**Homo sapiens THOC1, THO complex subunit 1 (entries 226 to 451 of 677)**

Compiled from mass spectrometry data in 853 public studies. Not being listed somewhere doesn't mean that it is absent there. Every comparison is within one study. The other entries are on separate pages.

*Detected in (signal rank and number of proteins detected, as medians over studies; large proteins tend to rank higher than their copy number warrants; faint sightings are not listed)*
- peripheral blood AML blasts: #2000 of 5500 (1 study)
- astrocytes: #2000 of 5600 (1 study)
- MAST109 cells: #2500 of 8700 (1 study)
- T47D cells: #1900 of 5200 (6 studies, 1200 to 2700)
- T2 cells: #1800 of 4700 (1 study)
- SNU-423 cells: #2200 of 6600 (1 study)
- Merkel cell carcinoma xenograft tumor (Homo sapiens with Mus musculus): #2800 of 11000 (1 study)
- neural stem cells: #2500 of 8400 (2 studies, 2200 to 2700)
- THP-1 macrophages: #2000 of 5500 (6 studies, 1400 to 3800)
- Huh1 cells: #2100 of 5900 (2 studies, 2000 to 2200)
- SET-2 cells: #2100 of 5900 (1 study)
- 22Rv1 cells: #2000 of 5100 (8 studies, middle half 1700 to 2100)
- HEL cells: #2000 of 5500 (1 study)
- CD8+ CAR-T cells: #2200 of 6400 (1 study)
- A2780 cells: #2300 of 7300 (3 studies, 1400 to 2400)
- naive T cells: #2000 of 5400 (1 study)
- 92-1 cells: #1500 of 2900 (1 study)
- LUHMES cells: #1900 of 4700 (2 studies, 1800 to 2000)
- THP-1 cells: #2000 of 5500 (14 studies, middle half 1600 to 2300)
- Mono-Mac-6 cells: #2100 of 6000 (1 study)
- SKM-1 cells: #2100 of 6000 (1 study)
- Panc-1 cells: #2200 of 6200 (6 studies, 1300 to 3100)
- cortical plate: #1400 of 2600 (1 study)
- KM12SM cells: #2300 of 6700 (1 study)
- DKFZ-BT40 cells: #2100 of 5600 (1 study)
- P12-ICHIKAWA cells: #1600 of 3300 (1 study)
- A549 cells: #2300 of 6500 (23 studies, middle half 1700 to 2600)
- HPAC cells: #2200 of 6100 (1 study)
- iPSC-derived endothelial cells: #2300 of 6700 (1 study)
- LOUCY cells: #1700 of 3600 (1 study)
- CD34+ bone marrow cells: #1800 of 4100 (1 study)
- CCRF-CEM cells: #1700 of 3600 (1 study)
- HaCaT cells: #2400 of 7100 (4 studies, 2100 to 3000)
- H9 embryonic stem cells: #1900 of 4600 (1 study)
- BT-474 cells: #2200 of 5800 (4 studies, 1100 to 2400)
- A431 cells: #2500 of 7900 (3 studies, 940 to 2600)
- Burkitt lymphoma tumor: #2000 of 4900 (1 study)
- liver sinusoidal endothelial cells: #2400 of 6800 (1 study)
- MelJuSo cells: #2000 of 5000 (2 studies, 1900 to 2200)
- KCNR cells: #2700 of 8700 (1 study)
- HFFF2 cells: #2400 of 6700 (1 study)
- LS1034 cells: #2600 of 7900 (1 study)
- memory T cells: #2200 of 5500 (1 study)
- MV4-11 cells: #2300 of 6300 (6 studies, 1700 to 3000)
- HaCaT cells (Homo sapiens with Human alphaherpesvirus 1): #2200 of 5800 (1 study)
- naive pluripotent stem cells: #1900 of 4300 (1 study)
- H441 cells: #2600 of 7600 (3 studies, 1800 to 2800)
- SK-N-BE(2) cells: #2400 of 6600 (2 studies, 1900 to 2900)
- AsPC-1 cells: #2200 of 5300 (2 studies, 1800 to 2500)
- patient-derived tumoroids: #2400 of 6600 (1 study)
- A549-ACE2 cells (Homo sapiens with Severe acute respiratory syndrome coronavirus 2): #2200 of 5700 (3 studies, 1200 to 3000)
- neutrophils: #1500 of 2500 (1 study)
- WM239A cells: #2500 of 7200 (1 study)
- cerebral organoids: #2300 of 6100 (6 studies, 2000 to 2800)
- bone marrow plasma cells: #2100 of 4900 (2 studies, 1500 to 2700)
- ARPE-19 cells: #2400 of 6600 (2 studies, 1800 to 3000)
- thymus: #1700 of 3100 (1 study)
- Hep3B2.1-7 cells: #2400 of 6600 (1 study)
- retinal pigment epithelium: #2500 of 7100 (1 study)
- head and neck squamous cell carcinoma tumor: #2900 of 9200 (1 study)
- iPSC-derived macrophages: #2600 of 7200 (2 studies, 2000 to 3100)
- MEG-01 cells: #2600 of 7300 (2 studies, 2200 to 3000)
- MO3.13 cells: #1700 of 3200 (1 study)
- LNCaP AI cells: #2500 of 6700 (1 study)
- H1299 cells: #2600 of 7300 (3 studies, 2400 to 4500)
- cancer-associated fibroblasts: #2500 of 6700 (2 studies, 2200 to 2700)
- A549-ACE2 cells: #2300 of 5700 (3 studies, 1200 to 2900)
- hTERT RPE-1 cells: #2600 of 7100 (3 studies, 1800 to 3900)
- brain endothelial cells: #2800 of 8500 (1 study)
- QBI-293 cells: #2500 of 7000 (1 study)
- SW1710 cells: #1500 of 2500 (1 study)
- JHOC-5 cells: #2500 of 6900 (2 studies, 1900 to 3200)
- KMS-34 cells: #2100 of 4700 (1 study)
- lung adenocarcinoma cells: #2600 of 7100 (2 studies, 920 to 4200)
- RCC4 cells: #2400 of 6300 (1 study)
- A375 cells: #2400 of 6000 (13 studies, middle half 2000 to 2700)
- U2OS cells: #2500 of 6600 (13 studies, middle half 2100 to 2800)
- AC16 cells: #2500 of 6500 (2 studies, 2200 to 2800)
- induced neurons: #2600 of 6700 (4 studies, 1700 to 3400)
- LPS141 cells: #2500 of 6600 (1 study)
- PNT1A cells: #2300 of 5300 (1 study)
- aortic endothelial cells: #2900 of 8600 (1 study)
- 143B cells: #2100 of 4500 (1 study)
- SUP-T1 cells: #1700 of 3100 (1 study)
- cholangiocytes: #2700 of 7500 (1 study)
- chronic lymphocytic leukemia cells: #1900 of 3800 (3 studies, 1800 to 2300)
- OCI-AML3 cells: #2300 of 5200 (2 studies, 1900 to 2600)
- NCH82 cells: #1600 of 2600 (1 study)
- BLM cells: #2800 of 7700 (1 study)
- monocytes: #2000 of 3900 (1 study)
- EGI-1 cells: #2400 of 5800 (1 study)
- MM6 cells: #2400 of 5900 (1 study)
- pancreas: #2500 of 6300 (2 studies, 2100 to 2900)
- skin fibroblasts: #2400 of 5700 (3 studies, 2200 to 3200)
- PeTa cells: #1900 of 3700 (1 study)
- U251 cells: #2300 of 5400 (3 studies, 1900 to 2600)
- tumor pericytes: #2400 of 5600 (1 study)
- Caco-2 cells: #2500 of 6000 (4 studies, 1100 to 2600)
- iPSC-derived neurons: #2600 of 6900 (5 studies, 1800 to 3800)
- BE(2)-C cells: #2800 of 7400 (1 study)
- iPSC-derived cardiomyocyte differentiation culture: #2100 of 4400 (1 study)
- LN-18 cells: #1500 of 2300 (1 study)
- CD3+ T cells: #1800 of 3100 (1 study)
- CD4+ CAR-T cells: #2300 of 5100 (1 study)
- SK-MEL-2 cells: #2600 of 6600 (1 study)
- Panc 10.05 cells: #2400 of 5500 (1 study)
- iPSC-derived cardiomyocytes: #2500 of 6200 (5 studies, 1800 to 4400)
- colon cancer cells: #2500 of 6100 (1 study)
- NCI-H1975 cells: #2900 of 7900 (1 study)
- NIH:OVCAR-3 cells: #2300 of 4900 (1 study)
- SW1990 cells: #2700 of 7000 (1 study)
- colon organoids: #2800 of 7500 (1 study)
- A549 cells (Homo sapiens with Severe acute respiratory syndrome coronavirus 2): #2500 of 6000 (2 studies)
- HUVEC: #2800 of 7500 (4 studies, 2600 to 3400)
- pancreatic duct-like organoids: #2300 of 5200 (2 studies, 2200 to 2500)
- CD4+CCR6+ T cells: #2300 of 5000 (1 study)
- brain organoids (Homo sapiens with Oropouche virus): #2400 of 5200 (1 study)
- induced regulatory T cells: #1900 of 3500 (1 study)
- A431/CCKBR cells: #1900 of 3500 (1 study)
- NT2-D1 cells: #2300 of 4800 (1 study)
- tumor: #2600 of 6200 (1 study)
- DU145 cells: #2600 of 6200 (2 studies, 2100 to 3100)
- spleen: #1900 of 3200 (1 study)
- lentoid bodies: #3100 of 8700 (1 study)
- iPS cells: #2200 of 4300 (3 studies, 2200 to 3100)
- HPNE cells: #2300 of 4900 (1 study)
- OMM2.3 cells: #1900 of 3300 (1 study)
- SK-BR-3 cells: #2500 of 5700 (2 studies, 1700 to 3300)
- CHME3 cells: #2100 of 3800 (1 study)
- ovarian tumor: #2900 of 7300 (3 studies, 2800 to 3500)
- NCI-H2030 cells: #2700 of 6200 (1 study)
- glioblastoma cells: #2800 of 6800 (4 studies, 1600 to 6200)
- MOLT-16 cells: #2000 of 3400 (1 study)
- NB1 cells: #3100 of 8300 (2 studies, 2700 to 3500)
- HCT116 cells: #2700 of 6500 (20 studies, middle half 2200 to 2900)
- stem cell-derived islets: #2300 of 4700 (1 study)
- WPMY-1 cells: #1900 of 3100 (1 study)
- CD8+ T cells: #1700 of 2600 (1 study)
- IGROV1 cells: #2500 of 5200 (1 study)
- regulatory T cells: #1900 of 3100 (1 study)
- CaOV3 cells: #2400 of 5000 (1 study)
- brain microvascular endothelial cells: #2400 of 4900 (5 studies, 1900 to 2900)
- HSB-2 cells: #2000 of 3300 (1 study)
- lung endothelial cells: #3200 of 8500 (1 study)
- EBC-1 cells: #2900 of 7100 (1 study)
- SK-MEL-239 cells: #2400 of 4700 (1 study)
- glioma stem cells: #3200 of 8500 (2 studies, 2200 to 4200)
- kidney endothelial cells: #3200 of 8500 (1 study)
- SCaBER cells: #2600 of 5400 (1 study)
- iPSC-derived astrocytes (Homo sapiens with JC polyomavirus): #3100 of 7600 (1 study)
- MDA-MB-415 cells: #2300 of 4000 (1 study)
- ALL-SIL cells: #2000 of 3300 (1 study)
- HSC-6 cells: #2000 of 3200 (1 study)
- dermal microvascular endothelial cells: #2900 of 6700 (2 studies, 2200 to 3600)
- neuroblastoma cells: #2200 of 3800 (1 study)
- DLD-1 cells: #2300 of 4200 (8 studies, middle half 2300 to 2700)
- valve interstitial cells: #3100 of 7600 (1 study)
- HEK293T cells (Homo sapiens with Severe acute respiratory syndrome coronavirus 2): #2600 of 5200 (1 study)
- 451Lu cells: #2200 of 4000 (1 study)
- anterior lens capsule: #2600 of 5500 (1 study)
- iPSC-derived dopaminergic neurons: #3400 of 8800 (1 study)
- SK-N-BE(2)-C cells: #2500 of 4700 (1 study)
- hepatic stellate cells: #2900 of 6400 (1 study)
- pancreatic islets: #2700 of 5800 (2 studies, 1900 to 3600)
- mesenchymal stem cells: #3000 of 6900 (2 studies, 2900 to 3100)
- SW480 and SW620 cells: #2200 of 3700 (1 study)
- SK-MEL-147 cells: #3200 of 8000 (1 study)
- umbilical vein endothelial cells: #2800 of 5900 (3 studies, 2200 to 3100)
- low-grade serous ovarian carcinoma cell lines: #2700 of 5500 (1 study)
- BJ-5ta cells: #2900 of 6400 (1 study)
- iPSC-derived podocytes: #2100 of 3400 (1 study)
- hematopoietic stem cells: #2200 of 3500 (1 study)
- bone marrow stromal stem cells: #2200 of 3700 (1 study)
- SW48 cells: #2100 of 3400 (1 study)
- breast tumor: #2500 of 4700 (4 studies, 1100 to 4200)
- conventional CD4+ T cells: #2000 of 3000 (1 study)
- liver endothelial cells: #3400 of 8400 (1 study)
- melanoma: #3200 of 7400 (2 studies, 2600 to 3800)
- iPSC-derived cortical neurons: #2800 of 5500 (2 studies, 2500 to 3000)
- hESC-derived organoids: #3200 of 7200 (1 study)
- A-498 cells: #3200 of 7400 (1 study)
- monocyte-derived mature dendritic cells (Homo sapiens with Human alphaherpesvirus 2): #2300 of 3900 (1 study)
- HD-MB03 cells: #2500 of 4300 (2 studies, 2400 to 2500)
- ES-2 cells: #2600 of 4800 (1 study)
- trophoblast stem cells: #2700 of 5200 (2 studies, 2400 to 3000)
- cardiac endothelial cells: #3400 of 8400 (1 study)
- T cells: #2400 of 4000 (5 studies, 1500 to 3100)
- HUVEC-CS cells: #2900 of 5900 (1 study)
- HFF-1 cells: #3200 of 7200 (2 studies, 2600 to 3800)
- C-28/I2 cells: #2300 of 3800 (1 study)
- MUTZ-3 cells: #2400 of 4200 (1 study)
- A375R cells: #2800 of 5600 (1 study)
- breast: #3100 of 6600 (2 studies, 1800 to 4300)
- synovial membrane: #3200 of 7000 (1 study)
- vertebra bone marrow: #2800 of 5400 (1 study)
- PEER cells: #2200 of 3400 (1 study)
- CuFi-5 cells: #2300 of 3700 (1 study)
- activated CD4+ T cells: #2200 of 3400 (1 study)
- RPTEC/TERT1 cells: #2400 of 4000 (1 study)
- OV231 cells: #3200 of 7200 (1 study)
- kidney tubulointerstitium: #3200 of 6800 (1 study)
- prostate cancer organoids: #3200 of 7100 (1 study)
- dentate gyrus: #2700 of 4900 (1 study)
- SW1463 cells: #3600 of 8600 (1 study)
- HCC1937 cells: #2500 of 4100 (1 study)
- DKFZ-BT66 cells: #2900 of 5700 (1 study)
- HFF-1 cells (Homo sapiens with Human betaherpesvirus 5): #2700 of 5100 (1 study)
- AC16 cells (Homo sapiens with Severe acute respiratory syndrome coronavirus 2): #2600 of 4400 (1 study)
- pancreatic neuroendocrine neoplasm: #3200 of 7000 (1 study)
- iPSC-derived astrocytes: #3200 of 6800 (4 studies, 2700 to 3900)
- HepAD38 cells: #2600 of 4400 (1 study)
- liver metastasis: #3300 of 7000 (1 study)
- AGS cells: #2900 of 5300 (3 studies, 2500 to 2900)
- LGG275 astrocytoma cells: #2900 of 5300 (1 study)
- pelvis bone marrow: #2900 of 5500 (1 study)
- HCT-15 cells: #3000 of 5900 (2 studies, 2300 to 3800)
- thoracic aorta: #3300 of 6800 (1 study)
- colorectal tumor: #3600 of 8000 (2 studies, 3000 to 4100)
- Capan-2 cells: #2800 of 4900 (1 study)
- bladder cancer cell lines: #2800 of 4900 (1 study)
- keratinocytes: #2700 of 4600 (2 studies, 2600 to 2800)
- A549-ACE2 cells (Homo sapiens with Severe acute respiratory syndrome-related coronavirus): #3000 of 5700 (1 study)
- pancreatic tumor: #3700 of 8200 (2 studies, 3200 to 4100)
- intermediate monocytes: #2600 of 4100 (1 study)
- granulosa cells: #2900 of 5200 (2 studies, 2800 to 3000)
- KM12C cells: #3400 of 6800 (1 study)